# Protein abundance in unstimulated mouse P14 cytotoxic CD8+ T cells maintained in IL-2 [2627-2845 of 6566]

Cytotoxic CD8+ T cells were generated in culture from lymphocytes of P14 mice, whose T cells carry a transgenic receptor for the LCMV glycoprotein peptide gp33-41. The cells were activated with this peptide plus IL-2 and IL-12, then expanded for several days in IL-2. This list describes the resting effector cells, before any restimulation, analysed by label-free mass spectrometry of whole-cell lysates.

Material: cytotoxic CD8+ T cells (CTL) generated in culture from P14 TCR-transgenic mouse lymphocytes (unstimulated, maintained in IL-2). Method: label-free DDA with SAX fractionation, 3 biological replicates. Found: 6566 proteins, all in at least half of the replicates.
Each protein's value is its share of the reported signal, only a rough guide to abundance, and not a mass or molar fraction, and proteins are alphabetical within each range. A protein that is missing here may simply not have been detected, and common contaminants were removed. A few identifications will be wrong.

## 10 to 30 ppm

| gene | accession | protein |
| --- | --- | --- |
| Acadm | P45952 | Medium-chain specific acyl-CoA dehydrogenase, mitochondrial |
| Acadsb | Q9DBL1 | Short/branched chain specific acyl-CoA dehydrogenase, mitochondrial |
| Acsf2 | Q8VCW8 | Medium-chain acyl-CoA ligase ACSF2, mitochondrial |
| Actr10 | Q9QZB7 | Actin-related protein 10 |
| Ado | Q6PDY2 | 2-aminoethanethiol dioxygenase |
| Adrm1 | Q9JKV1 | Proteasomal ubiquitin receptor ADRM1 |
| Aen | Q9CZI9 | Apoptosis-enhancing nuclease |
| Akt1 | P31750 | RAC-alpha serine/threonine-protein kinase |
| Akt1s1 | Q9D1F4 | Proline-rich AKT1 substrate 1 |
| Aldh7a1 | Q9DBF1 | Alpha-aminoadipic semialdehyde dehydrogenase |
| Anapc2 | Q8BZQ7 | Anaphase-promoting complex subunit 2 |
| Anapc5 | Q8BTZ4 | Anaphase-promoting complex subunit 5 |
| Ankhd1 | E9Q1M6 | Ankyrin repeat and KH domain containing 1 |
| Ap2s1 | P62743 | AP-2 complex subunit sigma |
| Apoo | Q9DCZ4 | MICOS complex subunit Mic26 |
| Arhgap15 | Q811M1 | Rho GTPase-activating protein 15 |
| Atp6v1d | P57746 | V-type proton ATPase subunit D |
| Atp6v1h | Q8BVE3 | V-type proton ATPase subunit H |
| Auh | Q9JLZ3 | Methylglutaconyl-CoA hydratase, mitochondrial |
| Aven | Q9D9K3 | Cell death regulator Aven |
| Bcap29 | Q61334 | B-cell receptor-associated protein 29 |
| Bcat1 | P24288 | Branched-chain-amino-acid aminotransferase, cytosolic |
| Bltp1 | A2AAE1 | Bridge-like lipid transfer protein family member 1 |
| Bptf | E9Q6A7 | Bromodomain PHD finger transcription factor |
| Brd2 | Q7JJ13 | Bromodomain-containing protein 2 |
| Btf3l4 | Q9CQH7 | Transcription factor BTF3 homolog 4 |
| Ccz1 | Q8C1Y8 | Vacuolar fusion protein CCZ1 homolog |
| Cd3d | P04235 | T-cell surface glycoprotein CD3 delta chain |
| Cdc123 | Q8CII2 | Translation initiation factor eIF2 assembly protein |
| Cdc27 | A2A6Q5 | Cell division cycle protein 27 homolog |
| Cdk2 | P97377 | Cyclin-dependent kinase 2 |
| Cdkn2a | Q64364 | Tumor suppressor ARF |
| Chd1 | P40201 | Chromodomain-helicase-DNA-binding protein 1 |
| Chmp5 | Q9D7S9 | Charged multivesicular body protein 5 |
| Cisd2 | Q9CQB5 | CDGSH iron-sulfur domain-containing protein 2 |
| Cltb | Q6IRU5 | Clathrin light chain B |
| Cmss1 | Q9CZT6 | Protein CMSS1 |
| Cnot11 | Q9CWN7 | CCR4-NOT transcription complex subunit 11 |
| Cntrl | A2AL36 | Centriolin |
| Colgalt1 | Q8K297 | Procollagen galactosyltransferase 1 |
| Commd2 | Q8BXC6 | COMM domain-containing protein 2 |
| Cpsf4 | Q8BQZ5 | Cleavage and polyadenylation specificity factor subunit 4 |
| Cpsf7 | Q8BTV2 | Cleavage and polyadenylation specificity factor subunit 7 |
| Cstb | Q62426 | Cystatin-B |
| Ctdp1 | Q7TSG2 | RNA polymerase II subunit A C-terminal domain phosphatase |
| Cul5 | Q9D5V5 | Cullin-5 |
| Cybc1 | Q3TYS2 | Cytochrome b-245 chaperone 1 |
| Cyth4 | Q80YW0 | Cytohesin-4 |
| Dbt | P53395 | Lipoamide acyltransferase component of branched-chain alpha-keto acid dehydrogenase complex, mitochondrial |
| Dcun1d1 | Q9QZ73 | DCN1-like protein 1 |
| Dera | Q91YP3 | Deoxyribose-phosphate aldolase |
| Dnajb6 | O54946 | DnaJ homolog subfamily B member 6 |
| Dnajc10 | Q9DC23 | DnaJ homolog subfamily C member 10 |
| E2f4 | Q8R0K9 | Transcription factor E2F4 |
| Etnk1 | Q9D4V0 | Ethanolamine kinase 1 |
| Exoc2 | Q9D4H1 | Exocyst complex component 2 |
| Fam98a | Q3TJZ6 | Protein FAM98A |
| Fdxr | Q61578 | NADPH:adrenodoxin oxidoreductase, mitochondrial |
| Fundc2 | Q9D6K8 | FUN14 domain-containing protein 2 |
| Fut8 | Q9WTS2 | Alpha-(1,6)-fucosyltransferase |
| Fxr2 | Q9WVR4 | RNA-binding protein FXR2 |
| Fyn | P39688 | Tyrosine-protein kinase Fyn |
| Galnt6 | Q8C7U7 | Polypeptide N-acetylgalactosaminyltransferase 6 |
| Gbp5 | Q8CFB4 | Guanylate-binding protein 5 |
| Gdi1 | P50396 | Rab GDP dissociation inhibitor alpha |
| Glmp | Q9JHJ3 | Glycosylated lysosomal membrane protein |
| Gng5 | Q80SZ7 | Guanine nucleotide-binding protein G(I)/G(S)/G(O) subunit gamma-5 |
| Golph3 | Q9CRA5 | Golgi phosphoprotein 3 |
| Gosr2 | O35166 | Golgi SNAP receptor complex member 2 |
| Gpsm3 | Q3U1Z5 | G-protein-signaling modulator 3 |
| Grap | Q9CX99 | GRB2-related adapter protein |
| Grsf1 | Q8C5Q4 | G-rich sequence factor 1 |
| Gyg1 | Q9R062 | Glycogenin-1 |
| H1-0 | P10922 | Histone H1.0 |
| Hacd3 | Q8K2C9 | Very-long-chain (3R)-3-hydroxyacyl-CoA dehydratase 3 |
| Haus3 | Q8QZX2 | HAUS augmin-like complex subunit 3 |
| Haus6 | Q6NV99 | HAUS augmin-like complex, subunit 6 |
| Hspa1l | P16627 | Heat shock 70 kDa protein 1-like |
| Idh1 | O88844 | Isocitrate dehydrogenase [NADP] cytoplasmic |
| Igbp1 | Q61249 | Immunoglobulin-binding protein 1 |
| Ilvbl | Q8BU33 | 2-hydroxyacyl-CoA lyase 2 |
| Isg15 | Q64339 | Ubiquitin-like protein ISG15 |
| Ist1 | Q9CX00 | IST1 homolog |
| Kctd12 | Q6WVG3 | BTB/POZ domain-containing protein KCTD12 |
| Kdm5c | P41230 | Lysine-specific demethylase 5C |
| Kras | P32883 | GTPase KRas |
| Ksr1 | Q61097 | Kinase suppressor of Ras 1 |
| Lamp1 | P11438 | Lysosome-associated membrane glycoprotein 1 |
| Lamtor2 | Q9JHS3 | Ragulator complex protein LAMTOR2 |
| Lamtor4 | Q8CF66 | Ragulator complex protein LAMTOR4 |
| Lat | O54957 | Linker for activation of T-cells family member 1 |
| Lig3 | P97386 | DNA ligase 3 |
| Lpcat4 | Q6NVG1 | Lysophospholipid acyltransferase LPCAT4 |
| Lsm14a | Q8K2F8 | Protein LSM14 homolog A |
| Map4k4 | P97820 | Mitogen-activated protein kinase kinase kinase kinase 4 |
| Map7d1 | A2AJI0 | MAP7 domain-containing protein 1 |
| Med24 | Q99K74 | Mediator of RNA polymerase II transcription subunit 24 |
| Mettl26 | Q9DCS2 | Methyltransferase-like 26 |
| Mfap1b/Mfap1a | C0HKD9 | Microfibrillar-associated protein 1B |
| Mocs3 | A2BDX3 | Adenylyltransferase and sulfurtransferase MOCS3 |
| Mpdu1 | Q9R0Q9 | Mannose-P-dolichol utilization defect 1 protein |
| Mrpl21 | Q9D1N9 | Large ribosomal subunit protein bL21m |
| Mrpl40 | Q9Z2Q5 | Large ribosomal subunit protein mL40 |
| Mrpl50 | Q8VDT9 | Large ribosomal subunit protein mL50 |
| Mtor | Q9JLN9 | Serine/threonine-protein kinase mTOR |
| Mtx1 | P47802 | Metaxin-1 |
| Mycbp2 | Q7TPH6 | E3 ubiquitin-protein ligase MYCBP2 |
| Myd88 | P22366 | Myeloid differentiation primary response protein MyD88 |
| Myl12b/Myl9 | Q3THE2 | Myosin regulatory light chain 12B |
| Myo1c | Q9WTI7 | Unconventional myosin-Ic |
| Myo5a | Q99104 | Unconventional myosin-Va |
| Nae1 | Q8VBW6 | NEDD8-activating enzyme E1 regulatory subunit |
| Napg | Q9CWZ7 | Gamma-soluble NSF attachment protein |
| Ncapg2 | Q6DFV1 | Condensin-2 complex subunit G2 |
| Ncaph2 | Q8BSP2 | Condensin-2 complex subunit H2 |
| Ncbp3 | Q8BZR9 | Nuclear cap-binding protein subunit 3 |
| Ncln | Q8VCM8 | BOS complex subunit NCLN |
| Ndc1 | Q8VCB1 | Nucleoporin NDC1 |
| Ndufa12 | Q7TMF3 | NADH dehydrogenase [ubiquinone] 1 alpha subcomplex subunit 12 |
| Ndufa7 | Q9Z1P6 | NADH dehydrogenase [ubiquinone] 1 alpha subcomplex subunit 7 |
| Ndufs4 | Q9CXZ1 | NADH dehydrogenase [ubiquinone] iron-sulfur protein 4, mitochondrial |
| Ndufs7 | Q9DC70 | NADH dehydrogenase [ubiquinone] iron-sulfur protein 7, mitochondrial |
| Nfatc1 | O88942 | Nuclear factor of activated T-cells, cytoplasmic 1 |
| Ngdn | Q9DB96 | Neuroguidin |
| Nipbl | Q6KCD5 | Nipped-B-like protein |
| Nob1 | Q8BW10 | RNA-binding protein NOB1 |
| Nol8 | Q3UHX0 | Nucleolar protein 8 |
| Ntpcr | Q9CQA9 | Cancer-related nucleoside-triphosphatase homolog |
| Papss1 | Q60967 | Bifunctional 3'-phosphoadenosine 5'-phosphosulfate synthase 1 |
| Parp2 | O88554 | Poly [ADP-ribose] polymerase 2 |
| Pdxk | Q8K183 | Pyridoxal kinase |
| Pfdn4 | E9Q6U4 | Prefoldin subunit 4 |
| Phf3 | B2RQG2 | PHD finger protein 3 |
| Phip | Q8VDD9 | PH-interacting protein |
| Pik3cg | Q9JHG7 | Phosphatidylinositol 4,5-bisphosphate 3-kinase catalytic subunit gamma isoform |
| Polr1b | P70700 | DNA-directed RNA polymerase I subunit RPA2 |
| Polr2g | P62488 | DNA-directed RNA polymerase II subunit RPB7 |
| Polr2l | P62876 | DNA-directed RNA polymerases I, II, and III subunit RPABC5 |
| Ppa2 | Q91VM9 | Inorganic pyrophosphatase 2, mitochondrial |
| Ppp1r9b | Q6R891 | Neurabin-2 |
| Prmt3 | Q922H1 | Protein arginine N-methyltransferase 3 |
| Prp4k | Q61136 | Serine/threonine-protein kinase PRP4 homolog |
| Psme4 | Q5SSW2 | Proteasome activator complex subunit 4 |
| Ptcd3 | Q14C51 | Small ribosomal subunit protein mS39 |
| Pum1 | Q80U78 | Pumilio homolog 1 |
| Pus10 | Q9D3U0 | tRNA pseudouridine synthase Pus10 |
| Rab3gap1 | Q80UJ7 | Rab3 GTPase-activating protein catalytic subunit |
| Rab9a | Q9R0M6 | Ras-related protein Rab-9A |
| Rasa1 | E9PYG6 | Ras GTPase-activating protein 1 |
| Rbck1 | Q9WUB0 | RanBP-type and C3HC4-type zinc finger-containing protein 1 |
| Rbm12 | Q8R4X3 | RNA-binding protein 12 |
| Rftn1 | Q6A0D4 | Raftlin |
| Rgs3 | Q9DC04 | Regulator of G-protein signaling 3 |
| Rhot2 | Q8JZN7 | Mitochondrial Rho GTPase 2 |
| Riok1 | Q922Q2 | Serine/threonine-protein kinase RIO1 |
| Rnaseh2c | Q9CQ18 | Ribonuclease H2 subunit C |
| Rnf31 | Q924T7 | E3 ubiquitin-protein ligase RNF31 |
| Rngtt | O55236 | mRNA-capping enzyme |
| Rock2 | P70336 | Rho-associated protein kinase 2 |
| Rpap3 | Q9D706 | RNA polymerase II-associated protein 3 |
| Rpe | Q8VEE0 | Ribulose-phosphate 3-epimerase |
| Rps6kb1 | Q8BSK8 | Ribosomal protein S6 kinase beta-1 |
| Rtf2 | Q99K95 | Replication termination factor 2 |
| Samsn1 | P57725 | SAM domain-containing protein SAMSN-1 |
| Scrib | Q80U72 | Protein scribble homolog |
| Seh1l | Q8R2U0 | Nucleoporin SEH1 |
| Sel1l | Q9Z2G6 | Protein sel-1 homolog 1 |
| Sh3glb2 | Q8R3V5 | Endophilin-B2 |
| Sigirr | Q9JLZ8 | Single Ig IL-1-related receptor |
| Sirt2 | Q8VDQ8 | NAD-dependent protein deacetylase sirtuin-2 |
| Slc25a10 | Q9QZD8 | Mitochondrial dicarboxylate carrier |
| Smc5 | Q8CG46 | Structural maintenance of chromosomes protein 5 |
| Smg1 | Q8BKX6 | Serine/threonine-protein kinase SMG1 |
| Snap23 | O09044 | Synaptosomal-associated protein 23 |
| Sra1 | Q80VJ2 | Steroid receptor RNA activator 1 |
| Ssr3 | Q9DCF9 | Translocon-associated protein subunit gamma |
| Stn1 | Q8K2X3 | CST complex subunit STN1 |
| Strip1 | Q8C079 | Striatin-interacting protein 1 |
| Stt3b | Q3TDQ1 | Dolichyl-diphosphooligosaccharide--protein glycosyltransferase subunit STT3B |
| Stub1 | Q9WUD1 | E3 ubiquitin-protein ligase CHIP |
| Surf1 | P09925 | Surfeit locus protein 1 |
| Surf2 | P09926 | Surfeit locus protein 2 |
| Svil | Q8K4L3 | Supervillin |
| Swi5 | Q8K3D3 | DNA repair protein SWI5 homolog |
| Synrg | Q5SV85 | Synergin gamma |
| Tarbp1 | E9Q368 | tRNA (guanosine(18)-2'-O)-methyltransferase TARBP1 |
| Tbc1d8b | A3KGB4 | TBC1 domain family member 8B |
| Tbk1 | Q9WUN2 | Serine/threonine-protein kinase TBK1 |
| Tecpr1 | Q80VP0 | Tectonin beta-propeller repeat-containing protein 1 |
| Them6 | Q80ZW2 | Protein THEM6 |
| Thoc3 | Q8VE80 | THO complex subunit 3 |
| Timeless | Q9R1X4 | Protein timeless homolog |
| Tkfc | Q8VC30 | Triokinase/FMN cyclase |
| Tp53bp1 | P70399 | TP53-binding protein 1 |
| Traf1 | P39428 | TNF receptor-associated factor 1 |
| Trafd1 | Q3UDK1 | TRAF-type zinc finger domain-containing protein 1 |
| Trappc3 | O55013 | Trafficking protein particle complex subunit 3 |
| Trmt5 | Q9D0C4 | tRNA (guanine(37)-N(1))-methyltransferase |
| Trmt6 | Q8CE96 | tRNA (adenine(58)-N(1))-methyltransferase non-catalytic subunit TRM6 |
| Trmt61a | Q80XC2 | tRNA (adenine(58)-N(1))-methyltransferase catalytic subunit TRMT61A |
| Tut4 | B2RX14 | Terminal uridylyltransferase 4 |
| Ube2j1 | Q9JJZ4 | Ubiquitin-conjugating enzyme E2 J1 |
| Ube2q1 | Q7TSS2 | Ubiquitin-conjugating enzyme E2 Q1 |
| Ufsp2 | Q99K23 | Ufm1-specific protease 2 |
| Ugcg | O88693 | Ceramide glucosyltransferase |
| Ugdh | O70475 | UDP-glucose 6-dehydrogenase |
| Utp3 | Q9JI13 | Something about silencing protein 10 |
| Vta1 | Q9CR26 | Vacuolar protein sorting-associated protein VTA1 homolog |
| Wac | Q924H7 | WW domain-containing adapter protein with coiled-coil |
| Wdr37 | Q8CBE3 | WD repeat-containing protein 37 |
| Wtap | Q9ER69 | Pre-mRNA-splicing regulator WTAP |
| Ylpm1 | Q9R0I7 | YLP motif-containing protein 1 |
| Zbtb7a | O88939 | Zinc finger and BTB domain-containing protein 7A |
| Zbtb8os | Q505B7 | Protein archease |
| Zc3hc1 | Q80YV2 | Zinc finger C3HC-type protein 1 |
| Zmiz1 | Q6P1E1 | Zinc finger MIZ domain-containing protein 1 |
| Znf326 | O88291 | DBIRD complex subunit ZNF326 |
| Znrd2 | P56873 | Protein ZNRD2 |
| Zwilch | Q8R060 | Protein zwilch homolog |